== Mus musculus Transcriptional regulator QRICH1 (Qrich1) ==

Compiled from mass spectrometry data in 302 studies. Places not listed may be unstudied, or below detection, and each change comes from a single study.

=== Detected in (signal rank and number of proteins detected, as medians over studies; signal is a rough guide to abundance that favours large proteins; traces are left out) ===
- retinal progenitor cells  no. 1200 of 4700 (1 study)
- somites  no. 1600 of 7500 (1 study)
- anterior presomitic mesoderm  no. 1600 of 7500 (1 study)
- blood progenitor cells  no. 1700 of 8300 (1 study)
- posterior presomitic mesoderm  no. 1700 of 7400 (1 study)
- Th17 cells  no. 1600 of 6000 (1 study)
- round spermatids  no. 1700 of 6100 (2 studies, 1500 to 1800)
- neocortex  no. 1500 of 5100 (1 study)
- activated B cells  no. 2000 of 7800 (2 studies, 1800 to 2200)
- marginal zone B cells  no. 1600 of 4900 (1 study)
- splenic marginal zone B cells  no. 1600 of 4900 (1 study)
- embryo head  no. 2000 of 7400 (1 study)
- embryo  no. 1800 of 5700 (1 study)
- gastruloids  no. 1700 of 5000 (1 study)
- MH22a cells  no. 1900 of 6300 (1 study)
- B cells  no. 2000 of 6800 (2 studies, 1700 to 2300)
- CD4+ T cells  no. 2100 of 7100 (7 studies, 1900 to 3200)
- embryonic stem cells  no. 1800 of 5000 (24 studies, middle half 1500 to 2200)
- mammary xenograft tumor (Homo sapiens with Mus musculus)  no. 2200 of 8100 (1 study)
- thymus  no. 2200 of 7800 (3 studies, 1800 to 2900)
- muscle satellite cells  no. 1300 of 2700 (1 study)
- cortical neurons (Mus musculus with West Nile virus)  no. 1800 of 4800 (1 study)
- pluripotent stem cells  no. 2200 of 7000 (1 study)
- pancreatic epithelial cells  no. 2000 of 5400 (1 study)
- preCFU-E bone marrow progenitors  no. 1800 of 4400 (1 study)
- preMegE bone marrow progenitors  no. 1800 of 4200 (1 study)
- spermatocytes  no. 2300 of 7000 (1 study)
- head  no. 2100 of 5800 (1 study)
- spleen B cells  no. 2200 of 5900 (2 studies, 2000 to 2300)
- microglia  no. 2300 of 6700 (6 studies, 1600 to 4300)
- E0771 cells  no. 2200 of 6000 (1 study)
- spinal cord neural stem cells  no. 2100 of 5400 (1 study)
- astrocytes  no. 2400 of 6800 (2 studies, 2300 to 2500)
- inhibitory forebrain neurons  no. 1800 of 3800 (1 study)
- cortical neurons  no. 2400 of 6200 (4 studies, 1800 to 4200)
- skin fibroblasts  no. 2200 of 5400 (1 study)
- embryonic cerebral cortex  no. 2400 of 6200 (2 studies, 1700 to 3000)
- neural progenitor cells  no. 2100 of 4600 (2 studies, 1400 to 2700)
- γδT17 cells  no. 2400 of 6100 (1 study)
- lymph node T cells  no. 2600 of 7000 (1 study)
- neuroblastoma tumor  no. 2800 of 8200 (2 studies, 2400 to 3200)
- neural stem cells  no. 2000 of 4000 (3 studies, 1100 to 2600)
- spleen T cells  no. 1800 of 3300 (1 study)
- iKras PDAC cells  no. 2200 of 5100 (1 study)
- mammary tumor cells  no. 1600 of 2700 (1 study)
- lens fiber cells  no. 1600 of 2400 (1 study)
- natural killer cells  no. 2200 of 4600 (2 studies, 1900 to 2500)
- fetal liver HSPCs  no. 1900 of 3300 (1 study)
- activated splenocytes  no. 2300 of 5000 (1 study)
- aorta  no. 2300 of 4800 (1 study)
- T cells  no. 2700 of 6800 (2 studies, 2100 to 3200)
- LLC cells  no. 2400 of 5500 (1 study)
- bone marrow monocytes  no. 2100 of 4100 (1 study)
- glomeruli  no. 3300 of 9700 (1 study)
- spleen  no. 2900 of 7800 (8 studies, middle half 2600 to 3500)
- nucleus pulposus  no. 2200 of 4300 (1 study)
- fibroblasts  no. 2800 of 6400 (2 studies, 2600 to 3000)
- muscle stem cells  no. 2700 of 5900 (2 studies, 2100 to 3200)
- testis  no. 2800 of 6600 (6 studies, 1900 to 3300)
- cortical GFP-negative cells  no. 2200 of 3900 (2 studies, 1800 to 2600)
- CD8+ T cells  no. 2900 of 6700 (11 studies, middle half 2300 to 3300)
- spermatogonia  no. 2700 of 5900 (2 studies, 2200 to 3200)
- neural retina  no. 2800 of 6200 (2 studies, 2400 to 3200)
- AML12 cells  no. 2700 of 5800 (2 studies, 2200 to 3200)
- CLU177 cells  no. 2300 of 4100 (1 study)
- lens  no. 2000 of 3200 (1 study)
- forebrain  no. 3100 of 7600 (1 study)
- embryonic fibroblasts  no. 2900 of 6400 (17 studies, middle half 2600 to 3500)
- lung adenocarcinoma cells  no. 2700 of 5500 (1 study)
- forebrain excitatory neurons  no. 2500 of 4700 (1 study)
- Neuro-2a cells  no. 3100 of 7200 (2 studies, 2900 to 3200)
- BV-2 cells  no. 2900 of 6200 (3 studies, 2700 to 3600)
- ML-1 cells  no. 3000 of 7000 (1 study)
- MutuDC cells  no. 2900 of 6400 (1 study)
- bone marrow pro/pre-B cells  no. 2400 of 4200 (1 study)
- hematopoietic progenitor cells  no. 3000 of 6600 (1 study)
- lung fibroblasts  no. 3100 of 7100 (1 study)
- paw skin  no. 3100 of 6900 (2 studies)
- cytotoxic T cells  no. 3000 of 6600 (5 studies, 2300 to 3200)
- naive CD8+ T cells  no. 2600 of 4700 (2 studies)
- Hepa 1-6 cells  no. 3000 of 6100 (2 studies, 2900 to 3000)
- Ba/F3 cells  no. 2800 of 5300 (2 studies, 2100 to 3400)
- bEnd.3 cells  no. 2800 of 5300 (2 studies, 2600 to 2900)
- pancreatic islets  no. 3200 of 7200 (4 studies, 2900 to 4800)
- liver endothelial cells  no. 2400 of 4100 (1 study)
- CGR8 cells  no. 3000 of 6000 (1 study)
- ovary  no. 3200 of 6900 (2 studies, 2900 to 3500)
- spinal cord stem cell cultures  no. 2700 of 4900 (1 study)
- lung  no. 3400 of 7900 (7 studies, 2800 to 5400)
- naive CD4+ T cells  no. 2100 of 3100 (1 study)
- activated CD4+ T cells  no. 2700 of 4800 (1 study)
- mast cells  no. 3200 of 6600 (1 study)
- lineage-negative bone marrow cells  no. 2500 of 4000 (1 study)
- AML cells  no. 2900 of 5600 (1 study)
- blastocyst  no. 2600 of 4400 (3 studies, 2300 to 3300)
- NIH-3T3 cells  no. 3000 of 5700 (5 studies, 2400 to 4100)
- podocytes  no. 3500 of 7400 (1 study)
- IMG microglial cells  no. 3600 of 7700 (2 studies, 3500 to 3600)
- peritoneal macrophages  no. 3300 of 6800 (1 study)
- bone marrow neutrophils  no. 2400 of 3400 (1 study)
- C2C12 cells  no. 3500 of 7200 (1 study)
- B16-F10 cells  no. 3600 of 7400 (1 study)
- MEF cells  no. 3000 of 5100 (1 study)
- femur  no. 3300 of 6200 (1 study)
- immortalized bone marrow-derived macrophages  no. 3300 of 6300 (1 study)
- retina  no. 2900 of 4800 (7 studies, 1600 to 4100)
- primary neurons  no. 4100 of 9200 (1 study)
- sciatic nerve  no. 3500 of 6700 (4 studies, 2100 to 3900)
- hippocampal neurons  no. 3700 of 7300 (2 studies, 3400 to 4000)
- pancreatic cancer cells  no. 3700 of 7100 (1 study)
- cultured microglia  no. 3700 of 7000 (1 study)
- Hoxb8 progenitor cells  no. 3000 of 4800 (1 study)
- B16 cells  no. 3300 of 5600 (1 study)
- BMA3.1A7 cells  no. 3300 of 5500 (1 study)
- calvaria  no. 3000 of 4600 (1 study)
- Paneth cells  no. 3000 of 4600 (1 study)
- cerebellum  no. 3600 of 6700 (4 studies, 2600 to 4600)
- Pfa1 cells  no. 2800 of 4100 (1 study)
- dorsal root ganglion  no. 4100 of 8800 (2 studies, 3700 to 4500)
- Paneth cells (Mus musculus with Salmonella enterica)  no. 3000 of 4600 (1 study)
- hippocampus  no. 3800 of 7100 (6 studies, 1800 to 4700)
- midbrain  no. 3200 of 5100 (1 study)
- brain endothelial cells  no. 3600 of 6400 (2 studies, 2800 to 4400)
- lung tumor  no. 3200 of 5000 (2 studies, 2600 to 3900)
- tenocytes  no. 3600 of 6200 (1 study)
- intestinal organoids  no. 3400 of 5300 (2 studies, 3000 to 3700)
- kidney  no. 3800 of 6600 (10 studies, middle half 3000 to 4500)
- right atrium  no. 3400 of 5500 (1 study)
- RAW264.7 cells  no. 3600 of 6200 (1 study)
- pancreatic cancer organoids  no. 3300 of 5100 (1 study)
- J774A.1 cells  no. 3600 of 5900 (1 study)
- Th2 cells  no. 4000 of 7200 (2 studies, 3600 to 4400)
- mIMCD3 cells  no. 3500 of 5400 (1 study)
- left atrium  no. 3500 of 5500 (1 study)
- blood myeloid cells  no. 3700 of 6000 (1 study)
- kidney tubules  no. 3900 of 6600 (1 study)
- bone marrow inflammatory monocytes  no. 3900 of 6700 (1 study)
- intestine  no. 4200 of 7600 (3 studies, 2200 to 4500)
- stomach  no. 4300 of 8000 (2 studies, 3800 to 4800)
- brain  no. 4200 of 7400 (11 studies, middle half 3900 to 4600)
- colon  no. 4700 of 9400 (2 studies, 3600 to 5900)
- calvarial osteoblasts  no. 3400 of 4800 (1 study)
- heart  no. 3500 of 5300 (2 studies, 2400 to 4700)
- forearm bone  no. 3900 of 6400 (1 study)
- NSC-34 cells  no. 3900 of 6300 (1 study)
- hypothalamus  no. 4000 of 6600 (2 studies, 3600 to 4400)
- spinal cord macrophages  no. 4500 of 8400 (1 study)
- striatum  no. 4200 of 7200 (4 studies, 2900 to 5300)
- N9 microglia  no. 4000 of 6300 (1 study)
- liver  no. 4200 of 7100 (17 studies, middle half 3800 to 4700)
- cerebral cortex  no. 4100 of 6700 (4 studies, 3300 to 5300)
- bone marrow-derived macrophages  no. 4300 of 7100 (4 studies, 2700 to 4700)
- primary myoblasts  no. 3900 of 6000 (1 study)
- cortex  no. 4100 of 6700 (1 study)
- colon epithelial cells  no. 3900 of 5800 (4 studies, 2100 to 4900)
- pelvis  no. 4000 of 6100 (1 study)
- LM3 cells  no. 4000 of 5800 (1 study)
- cardiac outflow tract  no. 4300 of 6200 (1 study)
- ileum  no. 4300 of 6100 (1 study)
- hepatoma cells  no. 5200 of 8600 (1 study)
- pancreas  no. 4900 of 7400 (2 studies, 4500 to 5400)
- kidney glomerulus  no. 5400 of 8800 (1 study)
- skeletal muscle  no. 5000 of 7500 (2 studies, 4100 to 5900)
- gonadal white adipocytes  no. 5000 of 7600 (1 study)
- subcutaneous adipose tissue  no. 5600 of 8700 (1 study)
- visceral adipose tissue  no. 5700 of 8700 (1 study)
- thalamus  no. 5900 of 8800 (1 study)

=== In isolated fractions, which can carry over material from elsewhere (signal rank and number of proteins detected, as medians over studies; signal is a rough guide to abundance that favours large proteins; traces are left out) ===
- cerebral cortex, cytosol  no. 1000 of 8200 (1 study)
- hippocampus, cytosol  no. 1000 of 7800 (1 study)
- retina outer nuclear layer, outer nuclear layer  no. 690 of 3200 (1 study)
- embryonic stem cells, chromatin  no. 1100 of 5700 (2 studies, 750 to 1400)
- retina photoreceptor segments, photoreceptor segments  no. 820 of 3000 (1 study)
- early differentiated embryonic stem cells, chromatin  no. 1100 of 4200 (1 study)
- bone marrow, cytoplasm  no. 2100 of 8000 (1 study)

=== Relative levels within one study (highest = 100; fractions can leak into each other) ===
- microglia 100, BV-2 cells 31, cultured microglia 24
- paw skin 100, sciatic nerve 87, dorsal root ganglion 81, dorsal spinal cord 38
- fractions of neural stem cells: cytosol 100, whole 76, nucleus 16
- cerebellum 100, olfactory bulb 79, frontal cortex 60, hippocampus 54, down to striatum 45

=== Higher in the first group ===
- blastocyst vs full-grown oocyte [blastocysts from C57BL/6J female x PWK/PhJ male mice, cultured in vitro from 8-cell embryos vs full-grown oocytes of C57BL/6J female mice]: 3.2x (n=2)
- Clpp knockout plus Lonp1 knockdown vs control [immortalized mouse embryonic fibroblasts]: 1.5x (n=3)
- activated (CD11a-positive) vs control (CD11a-negative) CD4+ T cells, in P2rx7 knockout mice [flow-sorted splenic CD4+ T cells from Plasmodium chabaudi-infected mice at day 6 of infection]: quantified only in P2rx7-/- activated (n=3)

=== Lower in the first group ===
- activated vs naive [primary B cells from mouse lymph nodes]: 2.2x (n=3)
- LPS and IL-4 (24 h) vs naive [CD19+ B cells sorted from lymph nodes of adult C57BL/6 mice]: 2.2x (n=3)
- 4 weeks vs 1 week of age [brain of C57BL/6J mice]: 1.6x (n=9)
- CRM12 C. rodentium-attached cells (6 dpi) vs uninfected [EpCAM+ colonic epithelial cells sorted from distal colon of C57BL/6 mice]: 1.3x (n=3)
- NMDA-induced chemical LTD vs untreated [primary cortical neurons cultured from E16.5 C57BL/6 mouse embryos]: 1.3x (n=4)
- Elp3 knockout vs control, both with 50 nM rapamycin [mouse EPP2 pancreatic cancer cells with doxycycline-induced Cas9]: 1.6x (n=5)
- day 4 neutrophils vs day 0 progenitors, control cells [neutrophils differentiated from mouse Hoxb8 cells for 4 days vs mouse Hoxb8 cell-derived progenitors, before differentiation]: 1.6x (n=3)
- 4 weeks vs 1 week of age [kidney of C57BL/6J mice]: 1.9x (n=10)
- postnatal day 1 vs embryonic day 15.5, wild type [whole lenses of postnatal day 1 C57BL/6J mice vs whole lenses of embryonic day 15.5 C57BL/6J mice]: 1.4x (n=3)
- IgE and IL-4 vs untreated [cultured primary mouse mast cells]: 1.6x (n=4)
- IL-4 and IL-33 vs untreated [cultured primary mouse mast cells]: 1.5x (n=4)
- IgE, IL-4 and IL-33 vs untreated [cultured primary mouse mast cells]: 1.6x (n=4)
- osmotic stress (sucrose 450 mosm/L, 24 h) vs control medium, both Bpgm knockdown [mouse embryonic fibroblast (MEF) cells]: 1.6x (n=5)
- cycloheximide vs control [mouse NIH/3T3 fibroblasts]: 2x (n=4)
- postnatal day 15 vs day 10 [oocytes isolated from mouse ovaries]: 3.9x (n=6)

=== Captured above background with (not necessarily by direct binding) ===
- Advillin-Cre TurboID vs Cre-negative control, both given biotin water [streptavidin pull-downs from L3-L5 dorsal root ganglia of adult mice fed biotin water]: quantified only in TurboID neurons (n=8)
- biotin-labelled p300 proximity pull-down vs no-biotin control [streptavidin pull-downs from mouse gastruloids expressing a p300 proximity-labelling fusion]: quantified only in Plus biotin (n=3)

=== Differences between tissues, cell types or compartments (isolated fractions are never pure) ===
- isolated brain endothelial cells vs full brain tissue [Mus musculus]: 2.4x higher (n=4)
- cerebellum vs frontal cortex [Mus musculus]: 1.5x higher (n=8)
- dorsal spinal cord vs dorsal root ganglia [Mus musculus]: 1.9x lower (n=6)
- nucleus vs whole cell input [mouse neural stem cells]: 4.8x lower (n=4)
- nucleus vs cytosol [mouse neural stem cells]: 6.5x lower (n=4)
- thymus vs spleen [Mus musculus]: 1.5x higher (n=3)